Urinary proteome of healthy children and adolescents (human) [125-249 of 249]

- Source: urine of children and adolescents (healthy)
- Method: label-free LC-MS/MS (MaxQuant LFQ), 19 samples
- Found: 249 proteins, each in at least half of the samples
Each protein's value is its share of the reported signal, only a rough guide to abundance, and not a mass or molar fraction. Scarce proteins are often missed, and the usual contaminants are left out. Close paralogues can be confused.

| Rank | Gene name | Protein | Share (ppm) | Seen in |
| --- | --- | --- | --- | --- |
| 125 | CEL | Bile salt-activated lipase | 690 | 16/19 |
| 126 | PROZ | Vitamin K-dependent protein Z | 680 | 14/19 |
| 127 | FCGR3B | Low affinity immunoglobulin gamma Fc region receptor III-B | 670 | 14/19 |
| 128 | CILP2 | Cartilage intermediate layer protein 2 | 660 | 14/19 |
| 129 | A2M | Alpha-2-macroglobulin | 640 | 11/19 |
| 130 | S100A6 | Protein S100-A6 | 630 | 15/19 |
| 131 | LYVE1 | Lymphatic vessel endothelial hyaluronic acid receptor 1 | 600 | 10/19 |
| 132 | LUM | Lumican | 580 | 14/19 |
| 133 | OPCML | Opioid-binding protein/cell adhesion molecule | 570 | 16/19 |
| 134 | SERPINA6 | Corticosteroid-binding globulin | 570 | 16/19 |
| 135 | DPP4 | Dipeptidyl peptidase 4 | 570 | 17/19 |
| 136 | SERPINC1 | Antithrombin-III | 560 | 14/19 |
| 137 | LEAP2 | Liver-expressed antimicrobial peptide 2 | 560 | 10/19 |
| 138 | QSOX1 | Sulfhydryl oxidase 1 | 540 | 17/19 |
| 139 | FBLN5 | Fibulin-5 | 530 | 13/19 |
| 140 | MUC1 | Mucin-1 | 520 | 15/19 |
| 141 | CFI | Complement factor I | 510 | 14/19 |
| 142 | HBB | Hemoglobin subunit beta | 510 | 15/19 |
| 143 | PCOLCE | Procollagen C-endopeptidase enhancer 1 | 510 | 14/19 |
| 144 | PEBP1 | Phosphatidylethanolamine-binding protein 1 | 500 | 12/19 |
| 145 | CLEC3B | Tetranectin | 500 | 14/19 |
| 146 | NGFR | Tumor necrosis factor receptor superfamily member 16 | 490 | 14/19 |
| 147 | FABP5 | Fatty acid-binding protein 5 | 490 | 12/19 |
| 148 | BTD | Biotinidase | 480 | 16/19 |
| 149 | PI16 | Peptidase inhibitor 16 | 480 | 13/19 |
| 150 | ANGPTL2 | Angiopoietin-related protein 2 | 480 | 12/19 |
| 151 | PLAU | Urokinase-type plasminogen activator | 460 | 14/19 |
| 152 | DPT | Dermatopontin | 450 | 11/19 |
| 153 | SDC4 | Syndecan-4 | 450 | 14/19 |
| 154 | HAVCR2 | Hepatitis A virus cellular receptor 2 | 440 | 13/19 |
| 155 | CSPG4 | Chondroitin sulfate proteoglycan 4 | 440 | 13/19 |
| 156 | CHGA | Chromogranin-A | 440 | 10/19 |
| 157 | CPM | Carboxypeptidase M | 430 | 11/19 |
| 158 | IGFBP2 | Insulin-like growth factor-binding protein 2 | 420 | 11/19 |
| 159 | PGLYRP2 | N-acetylmuramoyl-L-alanine amidase | 420 | 13/19 |
| 160 | CDH11 | Cadherin-11 | 410 | 11/19 |
| 161 | GGH | Gamma-glutamyl hydrolase | 410 | 11/19 |
| 162 | CST3 | Cystatin-C | 400 | 11/19 |
| 163 | EZR | Ezrin | 400 | 13/19 |
| 164 | CFH | Complement factor H | 390 | 11/19 |
| 165 | SUSD2 | Sushi domain-containing protein 2 | 390 | 15/19 |
| 166 | TTR | Transthyretin | 390 | 12/19 |
| 167 | IGHG3 | Immunoglobulin heavy constant gamma 3 | 380 | 12/19 |
| 168 | CTSA | Lysosomal protective protein | 380 | 12/19 |
| 169 | CD320 | CD320 antigen | 380 | 12/19 |
| 170 | FLNB | Filamin-B | 380 | 13/19 |
| 171 | NECTIN4 | Nectin-4 | 370 | 13/19 |
| 172 | REG1A | Lithostathine-1-alpha | 350 | 11/19 |
| 173 | PRNP | Major prion protein | 340 | 15/19 |
| 174 | APOE | Apolipoprotein E | 340 | 12/19 |
| 175 | COMP | Cartilage oligomeric matrix protein | 330 | 11/19 |
| 176 | CD84 | SLAM family member 5 | 320 | 14/19 |
| 177 | PRCP | Lysosomal Pro-X carboxypeptidase | 320 | 11/19 |
| 178 | NECTIN2 | Nectin-2 | 300 | 10/19 |
| 179 | CADM1 | Cell adhesion molecule 1 | 300 | 12/19 |
| 180 | MMP9 | Matrix metalloproteinase-9 | 300 | 11/19 |
| 181 | ICAM2 | Intercellular adhesion molecule 2 | 300 | 14/19 |
| 182 | PRG2 | Bone marrow proteoglycan | 300 | 11/19 |
| 183 | ENO1 | Alpha-enolase | 300 | 13/19 |
| 184 | GGT1 | Glutathione hydrolase 1 proenzyme | 290 | 12/19 |
| 185 | DPEP1 | Dipeptidase 1 | 290 | 11/19 |
| 186 | FLNA | Filamin-A | 280 | 12/19 |
| 187 | GUCA2A | Guanylin | 280 | 11/19 |
| 188 | HRG | Histidine-rich glycoprotein | 280 | 13/19 |
| 189 | TPP1 | Tripeptidyl-peptidase 1 | 280 | 10/19 |
| 190 | SERPINA7 | Thyroxine-binding globulin | 270 | 14/19 |
| 191 | EPHB4 | Ephrin type-B receptor 4 | 270 | 13/19 |
| 192 | LRG1 | Leucine-rich alpha-2-glycoprotein | 270 | 12/19 |
| 193 | TPI1 | Triosephosphate isomerase | 270 | 15/19 |
| 194 | LDHB | L-lactate dehydrogenase B chain | 270 | 11/19 |
| 195 | PCDHGC3 | Protocadherin gamma-C3 | 260 | 13/19 |
| 196 | FABP1 | Fatty acid-binding protein, liver | 260 | 11/19 |
| 197 | S100A11 | Protein S100-A11 | 260 | 12/19 |
| 198 | IGLL5/IGLC1 | Immunoglobulin lambda-like polypeptide 5 | 260 | 10/19 |
| 199 | GP6 | Platelet glycoprotein VI | 260 | 14/19 |
| 200 | LRP1 | Prolow-density lipoprotein receptor-related protein 1 | 250 | 11/19 |
| 201 | AGRN | Agrin | 250 | 13/19 |
| 202 | PTPRJ | Receptor-type tyrosine-protein phosphatase eta | 250 | 12/19 |
| 203 | CPE | Carboxypeptidase E | 230 | 12/19 |
| 204 | DSC2 | Desmocollin-2 | 230 | 12/19 |
| 205 | PRSS8 | Prostasin | 230 | 12/19 |
| 206 | LCN2 | Neutrophil gelatinase-associated lipocalin | 230 | 12/19 |
| 207 | CNTFR | Ciliary neurotrophic factor receptor subunit alpha | 220 | 10/19 |
| 208 | COL1A2 | Collagen alpha-2(I) chain | 220 | 12/19 |
| 209 | LAMP2 | Lysosome-associated membrane glycoprotein 2 | 220 | 11/19 |
| 210 | IL6ST | Interleukin-6 receptor subunit beta | 220 | 10/19 |
| 211 | IST1 | IST1 homolog | 210 | 12/19 |
| 212 | MELTF | Melanotransferrin | 210 | 12/19 |
| 213 | MCAM | Cell surface glycoprotein MUC18 | 210 | 12/19 |
| 214 | RTN4RL2 | Reticulon-4 receptor-like 2 | 210 | 11/19 |
| 215 | BSG | Basigin | 210 | 11/19 |
| 216 | TWSG1 | Twisted gastrulation protein homolog 1 | 200 | 10/19 |
| 217 | CPN2 | Carboxypeptidase N subunit 2 | 200 | 10/19 |
| 218 | CDHR2 | Cadherin-related family member 2 | 200 | 12/19 |
| 219 | SIAE | Sialate O-acetylesterase | 190 | 11/19 |
| 220 | LTBP2 | Latent-transforming growth factor beta-binding protein 2 | 190 | 12/19 |
| 221 | HSPB1 | Heat shock protein beta-1 | 180 | 11/19 |
| 222 | CPVL | Probable serine carboxypeptidase CPVL | 180 | 10/19 |
| 223 | NEGR1 | Neuronal growth regulator 1 | 180 | 10/19 |
| 224 | MADCAM1 | Mucosal addressin cell adhesion molecule 1 | 180 | 10/19 |
| 225 | GUSB | Beta-glucuronidase | 180 | 11/19 |
| 226 | SDCBP | Syntenin-1 | 170 | 10/19 |
| 227 | BHMT | Betaine--homocysteine S-methyltransferase 1 | 170 | 11/19 |
| 228 | BCAN | Brevican core protein | 170 | 10/19 |
| 229 | SPINT1 | Kunitz-type protease inhibitor 1 | 170 | 10/19 |
| 230 | CD9 | CD9 antigen | 160 | 10/19 |
| 231 | THY1 | Thy-1 membrane glycoprotein | 160 | 10/19 |
| 232 | COL2A1 | Collagen alpha-1(II) chain | 160 | 12/19 |
| 233 | HSPA8 | Heat shock cognate 71 kDa protein | 160 | 11/19 |
| 234 | NCAM1 | Neural cell adhesion molecule 1 | 160 | 11/19 |
| 235 | DLST | Dihydrolipoyllysine-residue succinyltransferase component of 2-oxoglutarate dehydrogenase complex, mitochondrial | 150 | 13/19 |
| 236 | SPARCL1 | SPARC-like protein 1 | 150 | 10/19 |
| 237 | MME | Neprilysin | 140 | 11/19 |
| 238 | HEXA | Beta-hexosaminidase subunit alpha | 140 | 10/19 |
| 239 | EEF1A1P5/EEF1A1/EEF1A2 | Putative elongation factor 1-alpha-like 3 | 130 | 11/19 |
| 240 | LCAT | Phosphatidylcholine-sterol acyltransferase | 130 | 12/19 |
| 241 | COL18A1 | Collagen alpha-1(XVIII) chain | 130 | 10/19 |
| 242 | CTSH | Pro-cathepsin H | 120 | 11/19 |
| 243 | ISLR | Immunoglobulin superfamily containing leucine-rich repeat protein | 120 | 11/19 |
| 244 | VCAN | Versican core protein | 110 | 11/19 |
| 245 | MEGF8 | Multiple epidermal growth factor-like domains protein 8 | 84 | 10/19 |
| 246 | NEO1 | Neogenin | 81 | 10/19 |
| 247 | ROR1 | Inactive tyrosine-protein kinase transmembrane receptor ROR1 | 77 | 10/19 |
| 248 | NTM | Neurotrimin | 71 | 10/19 |
| 249 | GAPDH | Glyceraldehyde-3-phosphate dehydrogenase | 55 | 10/19 |